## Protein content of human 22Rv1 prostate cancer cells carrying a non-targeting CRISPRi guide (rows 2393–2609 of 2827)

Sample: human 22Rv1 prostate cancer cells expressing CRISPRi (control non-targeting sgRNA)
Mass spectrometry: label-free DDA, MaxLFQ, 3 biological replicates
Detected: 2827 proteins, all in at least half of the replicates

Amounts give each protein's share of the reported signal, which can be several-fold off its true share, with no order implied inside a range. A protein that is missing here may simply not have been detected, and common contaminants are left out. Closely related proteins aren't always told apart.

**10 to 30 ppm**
AAK1 – AP2-associated protein kinase 1
AATF – Protein AATF
ABI2 – Abl interactor 2
ACBD3 – Golgi resident protein GCP60
ACOX1 – Peroxisomal acyl-coenzyme A oxidase 1
ACSF3 – Malonate--CoA ligase ACSF3, mitochondrial
ACSM3 – Acyl-coenzyme A synthetase ACSM3, mitochondrial
AFDN – Afadin
AFG2B – ATPase family gene 2 protein homolog B
AFTPH – Aftiphilin
ALKBH5 – RNA demethylase ALKBH5
ANK3 – Ankyrin-3
ANKRD52 – Serine/threonine-protein phosphatase 6 regulatory ankyrin repeat subunit C
AP3B1 – AP-3 complex subunit beta-1
APIP – Methylthioribulose-1-phosphate dehydratase
ARPIN – Arpin
ASMTL – Probable bifunctional dTTP/UTP pyrophosphatase/methyltransferase protein
ATL2 – Atlastin-2
ATP6V1C1 – V-type proton ATPase subunit C 1
B3GAT3 – Galactosylgalactosylxylosylprotein 3-beta-glucuronosyltransferase 3
BARGIN – Bargin
BAZ1A – Bromodomain adjacent to zinc finger domain protein 1A
BCAS2 – Pre-mRNA-splicing factor SPF27
BCL2L13 – Bcl-2-like protein 13
BCS1L – Mitochondrial chaperone BCS1
BSDC1 – BSD domain-containing protein 1
CBR3 – Carbonyl reductase [NADPH] 3
CBX8 – Chromobox protein homolog 8
CCDC6 – Coiled-coil domain-containing protein 6
CCDC86 – Coiled-coil domain-containing protein 86
CCNA2 – Cyclin-A2
CDK4 – Cyclin-dependent kinase 4
CDKN2AIP – CDKN2A-interacting protein
CDYL2 – Chromodomain Y-like protein 2
CEMIP2 – Cell surface hyaluronidase CEMIP2
CETN2 – Centrin-2
CGREF1 – Cell growth regulator with EF hand domain protein 1
CHAF1A – Chromatin assembly factor 1 subunit A
CHAF1B – Chromatin assembly factor 1 subunit B
CHEK1 – Serine/threonine-protein kinase Chk1
CHMP7 – Charged multivesicular body protein 7
CKM – Creatine kinase M-type
CLASP1 – CLIP-associating protein 1
CNOT7 – CCR4-NOT transcription complex subunit 7
COG1 – Conserved oligomeric Golgi complex subunit 1
CPSF1 – Cleavage and polyadenylation specificity factor subunit 1
CTAG2 – Cancer/testis antigen 2
CUL4B – Cullin-4B
CYRIB – CYFIP-related Rac1 interactor B
DAG1 – Dystroglycan 1
DDX28 – Probable ATP-dependent RNA helicase DDX28
DDX3Y – ATP-dependent RNA helicase DDX3Y
DDX47 – Probable ATP-dependent RNA helicase DDX47
DDX56 – Probable ATP-dependent RNA helicase DDX56
DHODH – Dihydroorotate dehydrogenase (quinone), mitochondrial
DIDO1 – Death-inducer obliterator 1
DNPEP – Aspartyl aminopeptidase
DOCK7 – Dedicator of cytokinesis protein 7
DPH5 – Diphthine methyl ester synthase
DPM1 – Dolichol-phosphate mannosyltransferase subunit 1
DYNC2H1 – Cytoplasmic dynein 2 heavy chain 1
EHD1 – EH domain-containing protein 1
EIF4G3 – Eukaryotic translation initiation factor 4 gamma 3
ELAPOR1 – Endosome/lysosome-associated apoptosis and autophagy regulator 1
ELMO3 – Engulfment and cell motility protein 3
ELMOD2 – ELMO domain-containing protein 2
EPS8L1 – Epidermal growth factor receptor kinase substrate 8-like protein 1
ESRRA – Steroid hormone receptor ERR1
EXOC2 – Exocyst complex component 2
FANCI – Fanconi anemia group I protein
FBXL15 – F-box/LRR-repeat protein 15
FLYWCH2 – FLYWCH family member 2
GADD45GIP1 – Large ribosomal subunit protein mL64
GATD1 – Glutamine amidotransferase-like class 1 domain-containing protein 1
GCSH – Glycine cleavage system H protein, mitochondrial
GFM2 – Ribosome-releasing factor 2, mitochondrial
GINS2 – DNA replication complex GINS protein PSF2
GLUL – Glutamine synthetase
GNA11 – Guanine nucleotide-binding protein subunit alpha-11
GNAI3 – Guanine nucleotide-binding protein G(i) subunit alpha-3
GNL2 – Nucleolar GTP-binding protein 2
GNPDA1 – Glucosamine-6-phosphate deaminase 1
GPT2 – Alanine aminotransferase 2
GPX1 – Glutathione peroxidase 1
GTF2B – Transcription initiation factor IIB
HEATR5B – HEAT repeat-containing protein 5B
HIGD2A – HIG1 domain family member 2A, mitochondrial
HOOK1 – Protein Hook homolog 1
HTT – Huntingtin
HYPK – Huntingtin-interacting protein K
IRF2BPL – Probable E3 ubiquitin-protein ligase IRF2BPL
KCMF1 – E3 ubiquitin-protein ligase KCMF1
KGD4 – Alpha-ketoglutarate dehydrogenase component 4
KIF23 – Kinesin-like protein KIF23
KIF2A – Kinesin-like protein KIF2A
L2HGDH – L-2-hydroxyglutarate dehydrogenase, mitochondrial
LEMD3 – Inner nuclear membrane protein Man1
LRSAM1 – E3 ubiquitin-protein ligase LRSAM1
LSM2 – U6 snRNA-associated Sm-like protein LSm2
MACF1 – Microtubule-actin cross-linking factor 1, isoforms 1/2/3/4/5
MCFD2 – Multiple coagulation factor deficiency protein 2
MED17 – Mediator of RNA polymerase II transcription subunit 17
MRPL1 – Large ribosomal subunit protein uL1m
MRPL10 – Large ribosomal subunit protein uL10m
MRPL40 – Large ribosomal subunit protein mL40
MRPS30 – Large ribosomal subunit protein mL65
MTARC1 – Mitochondrial amidoxime-reducing component 1
MVK – Mevalonate kinase
NAF1 – H/ACA ribonucleoprotein complex non-core subunit NAF1
NAGA – Alpha-N-acetylgalactosaminidase
NAGK – N-acetyl-D-glucosamine kinase
NBAS – NBAS subunit of NRZ tethering complex
NDC80 – Kinetochore protein NDC80 homolog
NELFA – Negative elongation factor A
NELFE – Negative elongation factor E
NGDN – Neuroguidin
NMB – Neuromedin-B
NOL10 – Nucleolar protein 10
NUDCD3 – NudC domain-containing protein 3
NUDT16 – U8 snoRNA-decapping enzyme
NUP153 – Nuclear pore complex protein Nup153
NUP188 – Nucleoporin NUP188
NUP214 – Nuclear pore complex protein Nup214
NUP85 – Nuclear pore complex protein Nup85
ORC2 – Origin recognition complex subunit 2
OS9 – Protein OS-9
OSGEP – tRNA N6-adenosine threonylcarbamoyltransferase
PABPC3 – Polyadenylate-binding protein 3
PAF1 – RNA polymerase II-associated factor 1 homolog
PALS2 – Protein PALS2
PANK4 – 4'-phosphopantetheine phosphatase
PATL1 – Protein PAT1 homolog 1
PDE4DIP – Myomegalin
PDLIM1 – PDZ and LIM domain protein 1
PEX3 – Peroxisomal biogenesis factor 3
PIGS – GPI-anchor transamidase component PIGS
PKN1 – Serine/threonine-protein kinase N1
PLPBP – Pyridoxal phosphate homeostasis protein
POGZ – Pogo transposable element with ZNF domain
POLR1A – DNA-directed RNA polymerase I subunit RPA1
POLR1D – DNA-directed RNA polymerases I and III subunit RPAC2
PPP1R10 – Serine/threonine-protein phosphatase 1 regulatory subunit 10
PPP4C – Serine/threonine-protein phosphatase 4 catalytic subunit
PPP4R2 – Serine/threonine-protein phosphatase 4 regulatory subunit 2
PPP5C – Serine/threonine-protein phosphatase 5
PRKAB1 – 5'-AMP-activated protein kinase subunit beta-1
PRKAB2 – 5'-AMP-activated protein kinase subunit beta-2
PTCD3 – Small ribosomal subunit protein mS39
PTPMT1 – Phosphatidylglycerophosphatase and protein-tyrosine phosphatase 1
PTPN6 – Tyrosine-protein phosphatase non-receptor type 6
PTPRF – Receptor-type tyrosine-protein phosphatase F
PXN – Paxillin
PYCR1 – Pyrroline-5-carboxylate reductase 1, mitochondrial
QSOX2 – Sulfhydryl oxidase 2
RAB3GAP2 – Rab3 GTPase-activating protein non-catalytic subunit
RAB4B – Ras-related protein Rab-4B
RAD23A – UV excision repair protein RAD23 homolog A
RALGAPA1 – Ral GTPase-activating protein subunit alpha-1
RAP1GDS1 – Rap1 GTPase-GDP dissociation stimulator 1
RBM27 – RNA-binding protein 27
RDH13 – Retinol dehydrogenase 13
RIOX2 – Ribosomal oxygenase 2
RPE – Ribulose-phosphate 3-epimerase
RPL37A – Large ribosomal subunit protein eL43
RPS6KA3 – Ribosomal protein S6 kinase alpha-3
RPS6KA5 – Ribosomal protein S6 kinase alpha-5
RRM2 – Ribonucleoside-diphosphate reductase subunit M2
SAAL1 – Protein SAAL1
SAP30BP – SAP30-binding protein
SCAF11 – Protein SCAF11
SCML2 – Sex comb on midleg-like protein 2
SCRN2 – Secernin-2
SEC24A – Protein transport protein Sec24A
SETD3 – Actin-histidine N-methyltransferase
SLC12A2 – Solute carrier family 12 member 2
SMAD4 – Mothers against decapentaplegic homolog 4
SRPK2 – SRSF protein kinase 2
SRXN1 – Sulfiredoxin-1
STAU1 – Double-stranded RNA-binding protein Staufen homolog 1
STIM1 – Stromal interaction molecule 1
STK39 – STE20/SPS1-related proline-alanine-rich protein kinase
STT3B – Dolichyl-diphosphooligosaccharide--protein glycosyltransferase subunit STT3B
SUPT5H – Transcription elongation factor SPT5
TATDN1 – Deoxyribonuclease TATDN1
TBC1D4 – TBC1 domain family member 4
THOC5 – THO complex subunit 5
TIMMDC1 – Complex I assembly factor TIMMDC1, mitochondrial
TMX2 – Thioredoxin-related transmembrane protein 2
TOMM20 – Mitochondrial import receptor subunit TOM20 homolog
TRAPPC8 – Trafficking protein particle complex subunit 8
TRMT5 – tRNA (guanine(37)-N(1))-methyltransferase
TRPM4 – Transient receptor potential cation channel subfamily M member 4
TSR1 – Pre-rRNA-processing protein TSR1 homolog
TUBA3C – Tubulin alpha-3C chain
TUT1 – Speckle targeted PIP5K1A-regulated poly(A) polymerase
UEVLD – Ubiquitin-conjugating enzyme E2 variant 3
UFSP2 – Ufm1-specific protease 2
USP19 – Ubiquitin carboxyl-terminal hydrolase 19
USP24 – Ubiquitin carboxyl-terminal hydrolase 24
USP3 – Ubiquitin carboxyl-terminal hydrolase 3
USP47 – Ubiquitin carboxyl-terminal hydrolase 47
VAC14 – Protein VAC14 homolog
VPS33A – Vacuolar protein sorting-associated protein 33A
VPS33B – Vacuolar protein sorting-associated protein 33B
WASHC2A – WASH complex subunit 2A
WDHD1 – WD repeat and HMG-box DNA-binding protein 1
WDR17 – WD repeat-containing protein 17
WDR3 – WD repeat-containing protein 3
WDR44 – WD repeat-containing protein 44
WDR74 – WD repeat-containing protein 74
YLPM1 – YLP motif-containing protein 1
YY1 – Transcriptional repressor protein YY1
ZBTB7A – Zinc finger and BTB domain-containing protein 7A
ZC3H18 – Zinc finger CCCH domain-containing protein 18
ZFR – Zinc finger RNA-binding protein
ZPR1 – Zinc finger protein ZPR1
ZW10 – Centromere/kinetochore protein zw10 homolog